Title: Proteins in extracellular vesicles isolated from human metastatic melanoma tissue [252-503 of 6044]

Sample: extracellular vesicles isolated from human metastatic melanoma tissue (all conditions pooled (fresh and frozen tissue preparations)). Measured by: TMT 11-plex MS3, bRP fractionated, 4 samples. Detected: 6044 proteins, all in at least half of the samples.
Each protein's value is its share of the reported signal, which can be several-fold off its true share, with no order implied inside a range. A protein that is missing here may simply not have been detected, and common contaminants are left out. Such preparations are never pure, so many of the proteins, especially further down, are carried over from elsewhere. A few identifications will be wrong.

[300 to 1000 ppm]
Gene	Description
AARS1	Alanine--tRNA ligase, cytoplasmic
AARS2	Alanine--tRNA ligase, mitochondrial
ABCC4	ATP-binding cassette sub-family C member 4
ABCD3	ATP-binding cassette sub-family D member 3
ACADVL	Very long-chain specific acyl-CoA dehydrogenase, mitochondrial
ACLY	ATP-citrate synthase
ACO2	Aconitate hydratase, mitochondrial
ACSL3	Fatty acid CoA ligase Acsl3
ACTB	Actin, cytoplasmic 1
ACTR2	Actin-related protein 2
AGRN	Agrin
AHNAK2	Protein AHNAK2
AIFM1	Apoptosis-inducing factor 1, mitochondrial
AK2	Adenylate kinase 2, mitochondrial
ALDH9A1	4-trimethylaminobutyraldehyde dehydrogenase
ALDOA	Fructose-bisphosphate aldolase A
ANO6	Anoctamin-6
ANXA1	Annexin A1
ANXA11	Annexin A11
ANXA7	Annexin A7
AP2A1	AP-2 complex subunit alpha-1
APOA1	Apolipoprotein A-I
APOE	Apolipoprotein E
ARFGEF1	Brefeldin A-inhibited guanine nucleotide-exchange protein 1
ASCC3	Activating signal cointegrator 1 complex subunit 3
ATP1B1	Sodium/potassium-transporting ATPase subunit beta-1
ATP2C1	Calcium-transporting ATPase type 2C member 1
BAZ1B	Tyrosine-protein kinase BAZ1B
BCAP29	B-cell receptor-associated protein 29
BSG	Basigin
C4BPA	C4b-binding protein alpha chain
CA1	Carbonic anhydrase 1
CACNA2D1	Voltage-dependent calcium channel subunit alpha-2/delta-1
CAD	Multifunctional protein CAD
CAND1	Cullin-associated NEDD8-dissociated protein 1
CAT	Catalase
CCDC47	PAT complex subunit CCDC47
CCT4	T-complex protein 1 subunit delta
CCT8	T-complex protein 1 subunit theta
CD63	CD63 antigen
CEMIP2	Cell surface hyaluronidase CEMIP2
CHMP1B	Charged multivesicular body protein 1b
CKAP5	Cytoskeleton-associated protein 5
CLPTM1	Putative lipid scramblase CLPTM1
CNP	2',3'-cyclic-nucleotide 3'-phosphodiesterase
CPM	Carboxypeptidase M
CPNE3	Copine-3
CPT1A	Carnitine O-palmitoyltransferase 1, liver isoform
CPT2	Carnitine O-palmitoyltransferase 2, mitochondrial
CRYZ	Quinone oxidoreductase
CS	Citrate synthase, mitochondrial
CSE1L	Exportin-2
CTSB	Cathepsin B
CYP51A1	Lanosterol 14-alpha demethylase
DDB1	DNA damage-binding protein 1
DDX24	ATP-dependent RNA helicase DDX24
DDX27	Probable ATP-dependent RNA helicase DDX27
DECR1	2,4-dienoyl-CoA reductase [(3E)-enoyl-CoA-producing], mitochondrial
DERA	Deoxyribose-phosphate aldolase
DHRS7B	Dehydrogenase/reductase SDR family member 7B
DKC1	H/ACA ribonucleoprotein complex subunit DKC1
DNAJC10	DnaJ homolog subfamily C member 10
DOCK2	Dedicator of cytokinesis protein 2
DOCK7	Dedicator of cytokinesis protein 7
EEF1G	Elongation factor 1-gamma
EFR3A	Protein EFR3 homolog A
EHD4	EH domain-containing protein 4
EPB42	Protein 4.2
EPRS1	Bifunctional glutamate/proline--tRNA ligase
ERAP1	Endoplasmic reticulum aminopeptidase 1
ERMP1	Endoplasmic reticulum metallopeptidase 1
FAM120A	Constitutive coactivator of PPAR-gamma-like protein 1
FAM3C	Protein FAM3C
FARP1	FERM, ARHGEF and pleckstrin domain-containing protein 1
FGA	Fibrinogen alpha chain
FH	Fumarate hydratase, mitochondrial
FMN1	Formin-1
GAA	Lysosomal alpha-glucosidase
GALNT2	Polypeptide N-acetylgalactosaminyltransferase 2
GALNT7	N-acetylgalactosaminyltransferase 7
GGCX	Vitamin K-dependent gamma-carboxylase
GGH	Gamma-glutamyl hydrolase
GNB1	Guanine nucleotide-binding protein G(I)/G(S)/G(T) subunit beta-1
GNPTAB	N-acetylglucosamine-1-phosphotransferase subunits alpha/beta
GNS	N-acetylglucosamine-6-sulfatase
GPR143	G-protein coupled receptor 143
GPX8	Probable glutathione peroxidase 8
GSTK1	Glutathione S-transferase kappa 1
GTPBP4	GTP-binding protein 4
H1-5	Histone H1.5
H2AZ2	Histone H2A.V
H6PD	GDH/6PGL endoplasmic bifunctional protein
HBB	Hemoglobin subunit beta
HDLBP	Vigilin
HEATR1	HEAT repeat-containing protein 1
HLA-A	HLA class I histocompatibility antigen, A alpha chain
HLA-DRA	HLA class II histocompatibility antigen, DR alpha chain
HNRNPUL2	Heterogeneous nuclear ribonucleoprotein U-like protein 2
HSPA1A	Heat shock 70 kDa protein 1A
HSPG2	Basement membrane-specific heparan sulfate proteoglycan core protein
IARS1	Isoleucine--tRNA ligase, cytoplasmic
ICAM1	Intercellular adhesion molecule 1
IGF1R	Insulin-like growth factor 1 receptor
IGFBP7	Insulin-like growth factor-binding protein 7
IGSF3	Immunoglobulin superfamily member 3
IKBIP	Inhibitor of nuclear factor kappa-B kinase-interacting protein
IL1RAP	Interleukin-1 receptor accessory protein
ILVBL	2-hydroxyacyl-CoA lyase 2
ITFG1	T-cell immunomodulatory protein
ITGA3	Integrin alpha-3
ITGB2	Integrin beta-2
ITGB5	Integrin beta-5
KPNB1	Importin subunit beta-1
LAMA1	Laminin subunit alpha-1
LAMB1	Laminin subunit beta-1
LAMB2	Laminin subunit beta-2
LAP3	Cytosol aminopeptidase
LARS1	Leucine--tRNA ligase, cytoplasmic
LDHA	L-lactate dehydrogenase A chain
LDHB	L-lactate dehydrogenase B chain
LEMD2	LEM domain-containing protein 2
LETM1	Mitochondrial proton/calcium exchanger protein
LGALS1	Galectin-1
LNPEP	Leucyl-cystinyl aminopeptidase
LONP1	Lon protease homolog, mitochondrial
LTF	Lactotransferrin
LYN	Tyrosine-protein kinase Lyn
MAGT1	Dolichyl-diphosphooligosaccharide--protein glycosyltransferase subunit MAGT1
MAN2B1	Lysosomal alpha-mannosidase
MAP4	Microtubule-associated protein 4
MESD	LRP chaperone MESD
METTL9	Protein-L-histidine N-pros-methyltransferase
MGAT1	Alpha-1,3-mannosyl-glycoprotein 2-beta-N-acetylglucosaminyltransferase
MME	Neprilysin
MMP14	Matrix metalloproteinase-14
MOV10	Helicase MOV-10
MRC1	Macrophage mannose receptor 1
MTHFD1	C-1-tetrahydrofolate synthase, cytoplasmic
MYBBP1A	Myb-binding protein 1A
MYO9B	Unconventional myosin-IXb
NAPA	Alpha-soluble NSF attachment protein
NAPG	Gamma-soluble NSF attachment protein
NCKAP1	Nck-associated protein 1
NCSTN	Nicastrin
NF1	Neurofibromin
NSDHL	Sterol-4-alpha-carboxylate 3-dehydrogenase, decarboxylating
NSF	Vesicle-fusing ATPase
NSUN2	RNA cytosine C(5)-methyltransferase NSUN2
OS9	Protein OS-9
P2RX7	P2X purinoceptor 7
P3H1	Prolyl 3-hydroxylase 1
PA2G4	Proliferation-associated protein 2G4
PACSIN2	Protein kinase C and casein kinase substrate in neurons protein 2
PARK7	Parkinson disease protein 7
PARP4	Protein mono-ADP-ribosyltransferase PARP4
PDCD11	Protein RRP5 homolog
PDIA6	Protein disulfide-isomerase A6
PFN1	Profilin-1
PGM1	Phosphoglucomutase-1
PHB1	Prohibitin 1
PI4K2A	Phosphatidylinositol 4-kinase type 2-alpha
PI4KA	Phosphatidylinositol 4-kinase alpha
PIGT	GPI-anchor transamidase component PIGT
PLOD3	Multifunctional procollagen lysine hydroxylase and glycosyltransferase LH3
PLS3	Plastin-3
POSTN	Periostin
PPIA	Peptidyl-prolyl cis-trans isomerase A
PRDX1	Peroxiredoxin-1
PRDX4	Peroxiredoxin-4
PRKG2	cGMP-dependent protein kinase 2
PRXL2A	Peroxiredoxin-like 2A
PSMD2	26S proteasome non-ATPase regulatory subunit 2
PSMD3	26S proteasome non-ATPase regulatory subunit 3
PTGFRN	Prostaglandin F2 receptor negative regulator
QARS1	Glutamine--tRNA ligase
RAB1A	Ras-related protein Rab-1A
RAB2A	Ras-related protein Rab-2A
RAB38	Ras-related protein Rab-38
RAB7A	Ras-related protein Rab-7a
RAD50	DNA repair protein RAD50
RAP2B	Ras-related protein Rap-2b
RARS1	Arginine--tRNA ligase, cytoplasmic
RDX	Radixin
RPL10A	Large ribosomal subunit protein uL1
RPL12	Large ribosomal subunit protein uL11
RPL13A	Large ribosomal subunit protein uL13
RPL15	Large ribosomal subunit protein eL15
RPL17	Large ribosomal subunit protein uL22
RPL24	Large ribosomal subunit protein eL24
RPL27	Large ribosomal subunit protein eL27
RPL8	Large ribosomal subunit protein uL2
RPLP0	Large ribosomal subunit protein uL10
RPS16	Small ribosomal subunit protein uS9
RPS4X	Small ribosomal subunit protein eS4, X isoform
RPS9	Small ribosomal subunit protein uS4
RRBP1	Ribosome-binding protein 1
RSL1D1	Ribosomal L1 domain-containing protein 1
RTN4	Reticulon-4
RUSF1	RUS family member 1
RUVBL1	RuvB-like 1
RUVBL2	RuvB-like 2
S100A6	Protein S100-A6
SCP2	Sterol carrier protein 2
SCPEP1	Retinoid-inducible serine carboxypeptidase
SDCBP	Syntenin-1
SERPINA1	Alpha-1-antitrypsin
SKIC3	Superkiller complex protein 3
SLC25A24	Mitochondrial adenyl nucleotide antiporter SLC25A24
SLC25A5	ADP/ATP translocase 2
SLC35B2	Adenosine 3'-phospho 5'-phosphosulfate transporter 1
SMARCA5	SWI/SNF-related matrix-associated actin-dependent regulator of chromatin subfamily A member 5
SMC1A	Structural maintenance of chromosomes protein 1A
SMC3	Structural maintenance of chromosomes protein 3
SNAP23	Synaptosomal-associated protein 23
SORL1	Sortilin-related receptor
SPCS2	Signal peptidase complex subunit 2
ST13	Hsc70-interacting protein
STAB1	Stabilin-1
STAT1	Signal transducer and activator of transcription 1-alpha/beta
SUN1	SUN domain-containing protein 1
TARS1	Threonine--tRNA ligase 1, cytoplasmic
TBXAS1	Thromboxane-A synthase
TEX264	Testis-expressed protein 264
TKT	Transketolase
TM9SF2	Transmembrane 9 superfamily member 2
TM9SF4	Transmembrane 9 superfamily member 4
TMEM87A	Transmembrane protein 87A
TMX3	Protein disulfide-isomerase TMX3
TNC	Tenascin
TOMM40	Mitochondrial import receptor subunit TOM40 homolog
TOP2B	DNA topoisomerase 2-beta
TPI1	Triosephosphate isomerase
TPP1	Tripeptidyl-peptidase 1
TPP2	Tripeptidyl-peptidase 2
TRAM1	Translocating chain-associated membrane protein 1
TRAP1	Heat shock protein 75 kDa, mitochondrial
TRIM28	Transcription intermediary factor 1-beta
TXNDC5	Thioredoxin domain-containing protein 5
UBR4	E3 ubiquitin-protein ligase UBR4
UGP2	UTP--glucose-1-phosphate uridylyltransferase
UNC45A	Protein unc-45 homolog A
UTP20	Small subunit processome component 20 homolog
UTRN	Utrophin
VAT1	Synaptic vesicle membrane protein VAT-1 homolog
VCP	Transitional endoplasmic reticulum ATPase
VLDLR	Very low-density lipoprotein receptor
VPS13C	Intermembrane lipid transfer protein VPS13C
VWF	von Willebrand factor
WLS	Protein wntless homolog
XPO5	Exportin-5
YWHAZ	14-3-3 protein zeta/delta
ZMPSTE24	CAAX prenyl protease 1 homolog